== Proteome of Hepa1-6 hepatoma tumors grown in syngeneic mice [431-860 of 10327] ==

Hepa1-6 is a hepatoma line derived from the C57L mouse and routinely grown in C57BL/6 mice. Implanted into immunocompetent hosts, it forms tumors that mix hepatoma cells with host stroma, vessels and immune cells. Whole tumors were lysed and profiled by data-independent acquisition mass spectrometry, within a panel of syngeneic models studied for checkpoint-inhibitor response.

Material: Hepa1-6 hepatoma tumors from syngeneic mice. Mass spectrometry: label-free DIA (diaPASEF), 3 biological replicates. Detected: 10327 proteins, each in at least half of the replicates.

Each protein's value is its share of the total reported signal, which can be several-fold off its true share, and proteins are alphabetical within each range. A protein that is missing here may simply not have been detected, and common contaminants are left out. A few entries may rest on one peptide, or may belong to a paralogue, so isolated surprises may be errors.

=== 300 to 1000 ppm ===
Gene name,Protein id,Name
Acadm,P45952,"Medium-chain specific acyl-CoA dehydrogenase, mitochondrial"
Acads,Q07417,"Short-chain specific acyl-CoA dehydrogenase, mitochondrial"
Acly,Q91V92,ATP-citrate synthase
Aco2,Q99KI0,"Aconitate hydratase, mitochondrial"
Acsl1,P41216,Long-chain-fatty-acid--CoA ligase 1
Actr5,Q80US4,Actin-related protein 5
Adss2,P46664,Adenylosuccinate synthetase isozyme 2
Ak3,Q9WTP7,"GTP:AMP phosphotransferase AK3, mitochondrial"
Aldh3a2,P47740,Aldehyde dehydrogenase family 3 member A2
Alyref,O08583,THO complex subunit 4
Anxa11,P97384,Annexin A11
Ap1b1,O35643,AP-1 complex subunit beta-1
Apex1,P28352,DNA repair nuclease/redox regulator APEX1
Api5,O35841,Apoptosis inhibitor 5
Apoe,P08226,Apolipoprotein E
Arcn1,Q5XJY5,Coatomer subunit delta
Arg1,Q61176,Arginase-1
Arpc3,Q9JM76,Actin-related protein 2/3 complex subunit 3
Arpc5,Q9CPW4,Actin-related protein 2/3 complex subunit 5
Ass1,P16460,Argininosuccinate synthase
Atp1a2,Q6PIE5,Sodium/potassium-transporting ATPase subunit alpha-2
Atp2a2,O55143,Sarcoplasmic/endoplasmic reticulum calcium ATPase 2
Atp5f1e,P56382,"ATP synthase F(1) complex subunit epsilon, mitochondrial"
Bcap31,Q61335,B-cell receptor-associated protein 31
Bsg,P18572,Basigin
Bub3,Q9WVA3,Mitotic checkpoint protein BUB3
Cand1,Q6ZQ38,Cullin-associated NEDD8-dissociated protein 1
Capn2,O08529,Calpain-2 catalytic subunit
Capzb,P47757,F-actin-capping protein subunit beta
Cct5,P80316,T-complex protein 1 subunit epsilon
Cd44,P15379,CD44 antigen
Cdh17,Q9R100,Cadherin-17
Clta,O08585,Clathrin light chain A
Cndp2,Q9D1A2,Cytosolic non-specific dipeptidase
Col6a1,Q04857,Collagen alpha-1(VI) chain
Col6a2,Q02788,Collagen alpha-2(VI) chain
Copa,Q8CIE6,Coatomer subunit alpha
Copb1,Q9JIF7,Coatomer subunit beta
Coro1a,O89053,Coronin-1A
Cotl1,Q9CQI6,Coactosin-like protein
Cox5b,P19536,"Cytochrome c oxidase subunit 5B, mitochondrial"
Cox6b1,P56391,Cytochrome c oxidase subunit 6B1
Cox7c,P17665,"Cytochrome c oxidase subunit 7C, mitochondrial"
Csrp1,P97315,Cysteine and glycine-rich protein 1
Ctnnd1,P30999,Catenin delta-1
Ctss,O70370,Cathepsin S
Ctsz,Q9WUU7,Cathepsin Z
Cttn,Q60598,Src substrate cortactin
Cyb5r3,Q9DCN2,NADH-cytochrome b5 reductase 3
Ddx6,P54823,Probable ATP-dependent RNA helicase DDX6
Decr1,Q9CQ62,"2,4-dienoyl-CoA reductase [(3E)-enoyl-CoA-producing], mitochondrial"
Dld,O08749,"Dihydrolipoyl dehydrogenase, mitochondrial"
Dlst,Q9D2G2,"Dihydrolipoyllysine-residue succinyltransferase component of 2-oxoglutarate dehydrogenase complex, mitochondrial"
Dnaja2,Q9QYJ0,DnaJ homolog subfamily A member 2
Dnpep,Q9Z2W0,Aspartyl aminopeptidase
Dut,Q9CQ43,Deoxyuridine 5'-triphosphate nucleotidohydrolase
Echs1,Q8BH95,"Enoyl-CoA hydratase, mitochondrial"
Eif1a,Q60872,Eukaryotic translation initiation factor 1A
Eif2s1,Q6ZWX6,Eukaryotic translation initiation factor 2 subunit 1
Eif3b,Q8JZQ9,Eukaryotic translation initiation factor 3 subunit B
Eif3c,Q8R1B4,Eukaryotic translation initiation factor 3 subunit C
Eloc,P83940,Elongin-C
Epb41l2,O70318,Band 4.1-like protein 2
Eprs1,Q8CGC7,Bifunctional glutamate/proline--tRNA ligase
Epx,P49290,Eosinophil peroxidase
Erp29,P57759,Endoplasmic reticulum resident protein 29
Etf1,Q8BWY3,Eukaryotic peptide chain release factor subunit 1
Etfa,Q99LC5,"Electron transfer flavoprotein subunit alpha, mitochondrial"
Fabp4,P04117,"Fatty acid-binding protein, adipocyte"
Fabp5,Q05816,Fatty acid-binding protein 5
Fasn,P19096,Fatty acid synthase
Fbxl22,Q8C7B6,F-box and leucine-rich protein 22
Fgg,Q8VCM7,Fibrinogen gamma chain
Fh,P97807,"Fumarate hydratase, mitochondrial"
Fubp1,Q91WJ8,Far upstream element-binding protein 1
G3bp1,P97855,Ras GTPase-activating protein-binding protein 1
G6pdx,Q00612,Glucose-6-phosphate 1-dehydrogenase X
Galk1,Q9R0N0,Galactokinase
Gc,P21614,Vitamin D-binding protein
Glrx3,Q9CQM9,Glutaredoxin-3
Gmps,Q3THK7,GMP synthase [glutamine-hydrolyzing]
Gnas,P63094,Guanine nucleotide-binding protein G(s) subunit alpha isoforms short
Gtf2i,Q9ESZ8,General transcription factor II-I
Gtf3c4,Q8BMQ2,General transcription factor 3C polypeptide 4
H2-D1,P01900,"H-2 class I histocompatibility antigen, D-D alpha chain"
Hadhb,Q99JY0,"Trifunctional enzyme subunit beta, mitochondrial"
Hnrnpa0,Q9CX86,Heterogeneous nuclear ribonucleoprotein A0
Hnrnpdl,Q9Z130,Heterogeneous nuclear ribonucleoprotein D-like
Hnrnpf,Q9Z2X1,Heterogeneous nuclear ribonucleoprotein F
Hsd17b10,O08756,3-hydroxyacyl-CoA dehydrogenase type-2
Hsd17b12,O70503,Very-long-chain 3-oxoacyl-CoA reductase
Hspg2,Q05793,Basement membrane-specific heparan sulfate proteoglycan core protein
Hyou1,Q9JKR6,Hypoxia up-regulated protein 1
Iars1,Q8BU30,"Isoleucine--tRNA ligase, cytoplasmic"
Ilf2,Q9CXY6,Interleukin enhancer-binding factor 2
Immt,Q8CAQ8,MICOS complex subunit Mic60
Ipo7,Q9EPL8,Importin-7
Itga3,Q62470,Integrin alpha-3
Itga6,Q61739,Integrin alpha-6
Itgb1,P09055,Integrin beta-1
Kars1,Q99MN1,Lysine--tRNA ligase
Khdrbs1,Q60749,"KH domain-containing, RNA-binding, signal transduction-associated protein 1"
Kif21a,Q9QXL2,Kinesin-like protein KIF21A
Kng1,O08677,Kininogen-1
Lap3,Q9CPY7,Cytosol aminopeptidase
Lbr,Q3U9G9,Delta(14)-sterol reductase LBR
Lgals3,P16110,Galectin-3
Lonp1,Q8CGK3,"Lon protease homolog, mitochondrial"
Mat2b,Q99LB6,Methionine adenosyltransferase 2 subunit beta
Mlec,Q6ZQI3,Malectin
Mtap,Q9CQ65,S-methyl-5'-thioadenosine phosphorylase
Mtarc2,Q922Q1,Mitochondrial amidoxime reducing component 2
Mtdh,Q80WJ7,Protein LYRIC
Mthfd1l,Q3V3R1,"Monofunctional C1-tetrahydrofolate synthase, mitochondrial"
Mtpn,P62774,Myotrophin
Mvp,Q9EQK5,Major vault protein
Myh14,Q6URW6,Myosin-14
Napa,Q9DB05,Alpha-soluble NSF attachment protein
Nars1,Q8BP47,"Asparagine--tRNA ligase, cytoplasmic"
Ndufs1,Q91VD9,"NADH-ubiquinone oxidoreductase 75 kDa subunit, mitochondrial"
Ndufs2,Q91WD5,"NADH dehydrogenase [ubiquinone] iron-sulfur protein 2, mitochondrial"
Ndufv2,Q9D6J6,"NADH dehydrogenase [ubiquinone] flavoprotein 2, mitochondrial"
Nid1,P10493,Nidogen-1
Nop58,Q6DFW4,Nucleolar protein 58
Nsfl1c,Q9CZ44,NSFL1 cofactor p47
Nup85,Q8R480,Nuclear pore complex protein Nup85
Otub1,Q7TQI3,Ubiquitin thioesterase OTUB1
P4ha1,Q60715,Prolyl 4-hydroxylase subunit alpha-1
Pafah1b1,P63005,Platelet-activating factor acetylhydrolase IB subunit beta
Pafah1b2,Q61206,Platelet-activating factor acetylhydrolase IB subunit alpha2
Pafah1b3,Q61205,Platelet-activating factor acetylhydrolase IB subunit alpha1
Paics,Q9DCL9,Bifunctional phosphoribosylaminoimidazole carboxylase/phosphoribosylaminoimidazole succinocarboxamide synthetase
Pcbd1,P61458,Pterin-4-alpha-carbinolamine dehydratase
Pcna,P17918,Proliferating cell nuclear antigen
Pdcd6ip,Q9WU78,Programmed cell death 6-interacting protein
Pdhb,Q9D051,"Pyruvate dehydrogenase E1 component subunit beta, mitochondrial"
Pfkl,P12382,"ATP-dependent 6-phosphofructokinase, liver type"
Plod3,Q9R0E1,Multifunctional procollagen lysine hydroxylase and glycosyltransferase LH3
Plp2,Q9R1Q7,Proteolipid protein 2
Ppid,Q9CR16,Peptidyl-prolyl cis-trans isomerase D
Ppp2r1a,Q76MZ3,Serine/threonine-protein phosphatase 2A 65 kDa regulatory subunit A alpha isoform
Prep,Q9QUR6,Prolyl endopeptidase
Prkcsh,O08795,Glucosidase 2 subunit beta
Psma3,O70435,Proteasome subunit alpha type-3
Psma4,Q9R1P0,Proteasome subunit alpha type-4
Psma5,Q9Z2U1,Proteasome subunit alpha type-5
Psmb1,O09061,Proteasome subunit beta type-1
Psmb2,Q9R1P3,Proteasome subunit beta type-2
Psmb6,Q60692,Proteasome subunit beta type-6
Psmb8,P28063,Proteasome subunit beta type-8
Psmc1,P62192,26S proteasome regulatory subunit 4
Psmd13,Q9WVJ2,26S proteasome non-ATPase regulatory subunit 13
Psmd6,Q99JI4,26S proteasome non-ATPase regulatory subunit 6
Psmd7,P26516,26S proteasome non-ATPase regulatory subunit 7
Rad23b,P54728,UV excision repair protein RAD23 homolog B
Rars1,Q9D0I9,"Arginine--tRNA ligase, cytoplasmic"
Rbm3,O89086,RNA-binding protein 3
Rbm8a,Q9CWZ3,RNA-binding protein 8A
Rbmxl1,Q91VM5,"RNA binding motif protein, X-linked-like-1"
Rbp1,Q00915,Retinol-binding protein 1
Rnpep,Q8VCT3,Aminopeptidase B
Rpl24,Q8BP67,Large ribosomal subunit protein eL24
Rpl35,Q6ZWV7,Large ribosomal subunit protein uL29
Rpl35a,O55142,Large ribosomal subunit protein eL33
Rps17,P63276,Small ribosomal subunit protein eS17
Ruvbl2,Q9WTM5,RuvB-like 2
Ryr1,E9PZQ0,Ryanodine receptor 1
S100a9,P31725,Protein S100-A9
Sarnp,Q9D1J3,SAP domain-containing ribonucleoprotein
Sars1,P26638,"Serine--tRNA ligase, cytoplasmic"
Sec11a,Q9R0P6,Signal peptidase complex catalytic subunit SEC11A
Sec61b,Q9CQS8,Protein transport protein Sec61 subunit beta
Septin9,Q80UG5,Septin-9
Serpina3n,Q91WP6,Serine protease inhibitor A3N
Sf3b1,Q99NB9,Splicing factor 3B subunit 1
Sfpq,Q8VIJ6,"Splicing factor, proline- and glutamine-rich"
Shmt2,Q9CZN7,"Serine hydroxymethyltransferase, mitochondrial"
Skp1,Q9WTX5,S-phase kinase-associated protein 1
Slc25a1,Q8JZU2,"Tricarboxylate transport protein, mitochondrial"
Slc25a13,Q9QXX4,"Electrogenic aspartate/glutamate antiporter SLC25A13, mitochondrial"
Snrnp70,Q62376,U1 small nuclear ribonucleoprotein 70 kDa
Snrpa1,P57784,U2 small nuclear ribonucleoprotein A'
Snrpe,P62305,Small nuclear ribonucleoprotein E
Spr,Q64105,Sepiapterin reductase
Sri,Q6P069,Sorcin
Srm,Q64674,Spermidine synthase
Stat1,P42225,Signal transducer and activator of transcription 1
Stt3a,P46978,Dolichyl-diphosphooligosaccharide--protein glycosyltransferase subunit STT3A
Sub1,P11031,Activated RNA polymerase II transcriptional coactivator p15
Suclg1,Q9WUM5,"Succinate--CoA ligase [ADP/GDP-forming] subunit alpha, mitochondrial"
Syncrip,Q7TMK9,Heterogeneous nuclear ribonucleoprotein Q
Tapbp,Q9R233,Tapasin
Tars1,Q9D0R2,"Threonine--tRNA ligase 1, cytoplasmic"
Tars3,Q8BLY2,"Threonine--tRNA ligase 2, cytoplasmic"
Tecr,Q9CY27,Very-long-chain enoyl-CoA reductase
Tgfbi,P82198,Transforming growth factor-beta-induced protein ig-h3
Tln1,P26039,Talin-1
Tmem43,Q9DBS1,Transmembrane protein 43
Tmod3,Q9JHJ0,Tropomodulin-3
Top1,Q04750,DNA topoisomerase 1
Top2b,Q64511,DNA topoisomerase 2-beta
Tpm1,P58771,Tropomyosin alpha-1 chain
Tpt1,P63028,Translationally-controlled tumor protein
Trrap,Q80YV3,Transformation/transcription domain-associated protein
Tsn,Q62348,Translin
Tspan8,Q8R3G9,Tetraspanin-8
Txnrd1,Q9JMH6,"Thioredoxin reductase 1, cytoplasmic"
U2af2,P26369,Splicing factor U2AF 65 kDa subunit
Ugdh,O70475,UDP-glucose 6-dehydrogenase
Uggt1,Q6P5E4,UDP-glucose:glycoprotein glucosyltransferase 1
Uqcrfs1,Q9CR68,"Cytochrome b-c1 complex subunit Rieske, mitochondrial"
Usp14,Q9JMA1,Ubiquitin carboxyl-terminal hydrolase 14
Usp5,P56399,Ubiquitin carboxyl-terminal hydrolase 5
Vcl,Q64727,Vinculin
Vwa5a,Q99KC8,von Willebrand factor A domain-containing protein 5A

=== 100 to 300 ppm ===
Gene,Accession,Description
Acadvl,P50544,"Very long-chain specific acyl-CoA dehydrogenase, mitochondrial"
Acot7,Q91V12,Cytosolic acyl coenzyme A thioester hydrolase
Acp1,Q9D358,Low molecular weight phosphotyrosine protein phosphatase
Actr1a,P61164,Alpha-centractin
Adh5,P28474,Alcohol dehydrogenase class-3
Ahsa1,Q8BK64,Activator of 90 kDa heat shock protein ATPase homolog 1
Ak2,Q9WTP6,"Adenylate kinase 2, mitochondrial"
Aldh1a2,Q62148,Retinal dehydrogenase 2
Ap1g1,P22892,AP-1 complex subunit gamma-1
Ap2a1,P17426,AP-2 complex subunit alpha-1
Ap2a2,P17427,AP-2 complex subunit alpha-2
Ap2b1,Q9DBG3,AP-2 complex subunit beta
Apoa2,P09813,Apolipoprotein A-II
Arhgap1,Q5FWK3,Rho GTPase-activating protein 1
Arhgdib,Q61599,Rho GDP-dissociation inhibitor 2
Asns,Q61024,Asparagine synthetase [glutamine-hydrolyzing]
Atp6v1a,P50516,V-type proton ATPase catalytic subunit A
Atp6v1b2,P62814,"V-type proton ATPase subunit B, brain isoform"
Atp6v1g1,Q9CR51,V-type proton ATPase subunit G 1
Caprin1,Q60865,Caprin-1
Cbx3,P23198,Chromobox protein homolog 3
Cep104,Q80V31,Centrosomal protein of 104 kDa
Ces1d,Q8VCT4,Carboxylesterase 1D
Chchd3,Q9CRB9,MICOS complex subunit Mic19
Chmp4b,Q9D8B3,Charged multivesicular body protein 4b
Cltb,Q6IRU5,Clathrin light chain B
Cnn2,Q08093,Calponin-2
Cnn3,Q9DAW9,Calponin-3
Cnpy2,Q9QXT0,Protein canopy homolog 2
Col1a1,P11087,Collagen alpha-1(I) chain
Copb2,O55029,Coatomer subunit beta'
Coro1c,Q9WUM4,Coronin-1C
Cpne3,Q8BT60,Copine-3
Cptp,Q8BS40,Ceramide-1-phosphate transfer protein
Cse1l,Q9ERK4,Exportin-2
Cstb,Q62426,Cystatin-B
Ctnnb1,Q02248,Catenin beta-1
Cyb5a,P56395,Cytochrome b5
Cyp2s1,Q9DBX6,Cytochrome P450 2S1
Dcn,P28654,Decorin
Ddb1,Q3U1J4,DNA damage-binding protein 1
Dhx15,O35286,ATP-dependent RNA helicase DHX15
Dnm2,P39054,Dynamin-2
Dpysl2,O08553,Dihydropyrimidinase-related protein 2
Ehd2,Q8BH64,EH domain-containing protein 2
Eif2s2,Q99L45,Eukaryotic translation initiation factor 2 subunit 2
Eif2s3x,Q9Z0N1,"Eukaryotic translation initiation factor 2 subunit 3, X-linked"
Eif3a,P23116,Eukaryotic translation initiation factor 3 subunit A
Eif3e,P60229,Eukaryotic translation initiation factor 3 subunit E
Eif3f,Q9DCH4,Eukaryotic translation initiation factor 3 subunit F
Eif3g,Q9Z1D1,Eukaryotic translation initiation factor 3 subunit G
Eif3h,Q91WK2,Eukaryotic translation initiation factor 3 subunit H
Eif4a3,Q91VC3,Eukaryotic initiation factor 4A-III
Eif4e,P63073,Eukaryotic translation initiation factor 4E
Eif4g1,Q6NZJ6,Eukaryotic translation initiation factor 4 gamma 1
Ephx1,Q9D379,Epoxide hydrolase 1
Erap1,Q9EQH2,Endoplasmic reticulum aminopeptidase 1
Ergic1,Q9DC16,Endoplasmic reticulum-Golgi intermediate compartment protein 1
Erh,P84089,Enhancer of rudimentary homolog
Erp44,Q9D1Q6,Endoplasmic reticulum resident protein 44
F13a1,Q8BH61,Coagulation factor XIII A chain
Fabp3,P11404,"Fatty acid-binding protein, heart"
Farsb,Q9WUA2,Phenylalanine--tRNA ligase beta subunit
Fcgr2,P08101,Low affinity immunoglobulin gamma Fc region receptor II
Fdps,Q920E5,Farnesyl pyrophosphate synthase
Fkbp2,P45878,Peptidyl-prolyl cis-trans isomerase FKBP2
Flnc,Q8VHX6,Filamin-C
G3bp2,P97379,Ras GTPase-activating protein-binding protein 2
Gar1,Q9CY66,H/ACA ribonucleoprotein complex subunit 1
Gcn1,E9PVA8,Stalled ribosome sensor GCN1
Gipc2,Q9Z2H7,PDZ domain-containing protein GIPC2
Glo1,Q9CPU0,Lactoylglutathione lyase
Glod4,Q9CPV4,Glyoxalase domain-containing protein 4
Gls,D3Z7P3,"Glutaminase kidney isoform, mitochondrial"
Gnai3,Q9DC51,Guanine nucleotide-binding protein G(i) subunit alpha-3
Gpx3,P46412,Glutathione peroxidase 3
H1-5,P43276,Histone H1.5
Hadha,Q8BMS1,"Trifunctional enzyme subunit alpha, mitochondrial"
Hdac1,O09106,Histone deacetylase 1
Hdlbp,Q8VDJ3,Vigilin
Hk2,O08528,Hexokinase-2
Hnrnpul2,Q00PI9,Heterogeneous nuclear ribonucleoprotein U-like protein 2
Hprt1,P00493,Hypoxanthine-guanine phosphoribosyltransferase
Hsph1,Q61699,Heat shock protein 105 kDa
Htra2,Q9JIY5,"Serine protease HTRA2, mitochondrial"
Iars2,Q8BIJ6,"Isoleucine--tRNA ligase, mitochondrial"
Ighg1,P01868,Ig gamma-1 chain C region secreted form
Ighg2b,P01867,Immunoglobulin heavy constant gamma 2B
Impa1,O55023,Inositol monophosphatase 1
Ipo4,Q8VI75,Importin-4
Krtcap2,Q5RL79,Dolichyl-diphosphooligosaccharide--protein glycosyltransferase subunit KCP2
Lamc1,P02468,Laminin subunit gamma-1
Lman1,Q9D0F3,Protein ERGIC-53
Lrpprc,Q6PB66,"Leucine-rich PPR motif-containing protein, mitochondrial"
Lsm3,P62311,U6 snRNA-associated Sm-like protein LSm3
Luc7l2,Q7TNC4,Putative RNA-binding protein Luc7-like 2
Manf,Q9CXI5,Mesencephalic astrocyte-derived neurotrophic factor
Map1s,Q8C052,Microtubule-associated protein 1S
Mapk1,P63085,Mitogen-activated protein kinase 1
Mapre1,Q61166,Microtubule-associated protein RP/EB family member 1
Mat2a,Q3THS6,S-adenosylmethionine synthase isoform type-2
Mcam,Q8R2Y2,Cell surface glycoprotein MUC18
Mcm7,Q61881,DNA replication licensing factor MCM7
Me1,P06801,NADP-dependent malic enzyme
Mri1,Q9CQT1,Methylthioribose-1-phosphate isomerase
Mrpl12,Q9DB15,Large ribosomal subunit protein bL12m
Myo1c,Q9WTI7,Unconventional myosin-Ic
Myof,Q69ZN7,Myoferlin
Naxe,Q8K4Z3,NAD(P)H-hydrate epimerase
Ndufa13,Q9ERS2,NADH dehydrogenase [ubiquinone] 1 alpha subcomplex subunit 13
Ndufa4,Q62425,Cytochrome c oxidase subunit NDUFA4
Ndufs3,Q9DCT2,"NADH dehydrogenase [ubiquinone] iron-sulfur protein 3, mitochondrial"
Nedd4l,Q8CFI0,E3 ubiquitin-protein ligase NEDD4-like
Nherf1,P70441,Na(+)/H(+) exchange regulatory cofactor NHE-RF1
Niban2,Q8R1F1,Protein Niban 2
Nop2,Q922K7,28S rRNA (cytosine-C(5))-methyltransferase
Npc2,Q9Z0J0,NPC intracellular cholesterol transporter 2
Npepl1,Q6NSR8,Probable aminopeptidase NPEPL1
Nsf,P46460,Vesicle-fusing ATPase
Nsun2,Q1HFZ0,RNA cytosine C(5)-methyltransferase NSUN2
Nudc,O35685,Nuclear migration protein nudC
Nup93,Q8BJ71,Nuclear pore complex protein Nup93
Ogdh,Q60597,2-oxoglutarate dehydrogenase complex component E1
Ostc,Q78XF5,Oligosaccharyltransferase complex subunit OSTC
Oxct1,Q9D0K2,"Succinyl-CoA:3-ketoacid coenzyme A transferase 1, mitochondrial"
Pdlim5,Q8CI51,PDZ and LIM domain protein 5
Pdlim7,Q3TJD7,PDZ and LIM domain protein 7
Pfkp,Q9WUA3,"ATP-dependent 6-phosphofructokinase, platelet type"
Pgls,Q9CQ60,6-phosphogluconolactonase
Pgrmc1,O55022,Membrane-associated progesterone receptor component 1
Pias4,Q9JM05,E3 SUMO-protein ligase PIAS4
Picalm,Q7M6Y3,Phosphatidylinositol-binding clathrin assembly protein
Pitrm1,Q8K411,"Presequence protease, mitochondrial"
Plg,P20918,Plasminogen
Pnp,P23492,Purine nucleoside phosphorylase
Ppa1,Q9D819,Inorganic pyrophosphatase
Ppp1ca,P62137,Serine/threonine-protein phosphatase PP1-alpha catalytic subunit
Prg2,Q61878,Bone marrow proteoglycan
Prpf19,Q99KP6,Pre-mRNA-processing factor 19
Prpf8,Q99PV0,Pre-mRNA-processing-splicing factor 8
Prps1,Q9D7G0,Ribose-phosphate pyrophosphokinase 1
Psmb3,Q9R1P1,Proteasome subunit beta type-3
Psmc2,P46471,26S proteasome regulatory subunit 7
Psmc6,P62334,26S proteasome regulatory subunit 10B
Psmd1,Q3TXS7,26S proteasome non-ATPase regulatory subunit 1
Psmd12,Q9D8W5,26S proteasome non-ATPase regulatory subunit 12
Psmd3,P14685,26S proteasome non-ATPase regulatory subunit 3
Psme2,P97372,Proteasome activator complex subunit 2
Psme3,P61290,Proteasome activator complex subunit 3
Ptbp3,Q8BHD7,Polypyrimidine tract-binding protein 3
Pygb,Q8CI94,"Glycogen phosphorylase, brain form"
Pygm,Q9WUB3,"Glycogen phosphorylase, muscle form"
Qars1,Q8BML9,Glutamine--tRNA ligase
Rab14,Q91V41,Ras-related protein Rab-14
Rab18,P35293,Ras-related protein Rab-18
Radil,Q69Z89,Ras-associating and dilute domain-containing protein
Raly,Q64012,RNA-binding protein Raly
Ranbp1,P34022,Ran-specific GTPase-activating protein
Rangap1,P46061,Ran GTPase-activating protein 1
Rbp4,Q00724,Retinol-binding protein 4
Rhoa,Q9QUI0,Transforming protein RhoA
Rpl9,P51410,Large ribosomal subunit protein uL6
Rps24,P62849,Small ribosomal subunit protein eS24
Samm50,Q8BGH2,Sorting and assembly machinery component 50 homolog
Sar1b,Q9CQC9,Small COPII coat GTPase SAR1B
Sbno1,Q689Z5,Protein strawberry notch homolog 1
Sec13,Q9D1M0,Protein SEC13 homolog
Sec31a,Q3UPL0,Protein transport protein Sec31A
Sec61a1,P61620,Protein transport protein Sec61 subunit alpha isoform 1
Serbp1,Q9CY58,SERPINE1 mRNA-binding protein 1
Sgpl1,Q8R0X7,Sphingosine-1-phosphate lyase 1
Sh3bgrl,Q9JJU8,Adapter Sh3bgrl
Sh3bgrl3,Q91VW3,SH3 domain-binding glutamic acid-rich-like protein 3
Slc25a11,Q9CR62,Mitochondrial 2-oxoglutarate/malate carrier protein
Slc2a1,P17809,"Solute carrier family 2, facilitated glucose transporter member 1"
Slc3a2,P10852,Amino acid transporter heavy chain SLC3A2
Snrnp200,Q6P4T2,U5 small nuclear ribonucleoprotein 200 kDa helicase
Snrpa,Q62189,U1 small nuclear ribonucleoprotein A
Snrpd1,P62315,Small nuclear ribonucleoprotein Sm D1
Snx2,Q9CWK8,Sorting nexin-2
Sod2,P09671,"Superoxide dismutase [Mn], mitochondrial"
Spcs2,Q9CYN2,Signal peptidase complex subunit 2
Srrt,Q99MR6,Serrate RNA effector molecule homolog
Srsf2,Q62093,Serine/arginine-rich splicing factor 2
Srsf6,Q3TWW8,Serine/arginine-rich splicing factor 6
Ssr1,Q9CY50,Translocon-associated protein subunit alpha
Sting1,Q3TBT3,Stimulator of interferon genes protein
Stmn1,P54227,Stathmin
Stoml2,Q99JB2,"Stomatin-like protein 2, mitochondrial"
Strap,Q9Z1Z2,Serine-threonine kinase receptor-associated protein
Sumo2,P61957,Small ubiquitin-related modifier 2
Syt5,Q9R0N5,Synaptotagmin-5
Tent4b,Q68ED3,Terminal nucleotidyltransferase 4B
Tgm2,P21981,Protein-glutamine gamma-glutamyltransferase 2
Tm9sf4,Q8BH24,Transmembrane 9 superfamily member 4
Tmed9,Q99KF1,Transmembrane emp24 domain-containing protein 9
Tmpo,Q61029,"Lamina-associated polypeptide 2, isoforms beta/delta/epsilon/gamma"
Tnpo1,Q8BFY9,Transportin-1
Tomm34,Q9CYG7,Mitochondrial import receptor subunit TOM34
Tpd52,Q62393,Tumor protein D52
Tpp2,Q64514,Tripeptidyl-peptidase 2
Trap1,Q9CQN1,"Heat shock protein 75 kDa, mitochondrial"
Tuba4a,P68368,Tubulin alpha-4A chain
Tubb6,Q922F4,Tubulin beta-6 chain
Twf1,Q91YR1,Twinfilin-1
Txndc17,Q9CQM5,Thioredoxin domain-containing protein 17
Txnl1,Q8CDN6,Thioredoxin-like protein 1
Uap1l1,Q3TW96,UDP-N-acetylhexosamine pyrophosphorylase-like protein 1
Uba2,Q9Z1F9,SUMO-activating enzyme subunit 2
Ube2i,P63280,SUMO-conjugating enzyme UBC9
Ube2l3,P68037,Ubiquitin-conjugating enzyme E2 L3
Ube2m,P61082,NEDD8-conjugating enzyme Ubc12
Vps29,Q9QZ88,Vacuolar protein sorting-associated protein 29
Vps35,Q9EQH3,Vacuolar protein sorting-associated protein 35
Ybx3,Q9JKB3,Y-box-binding protein 3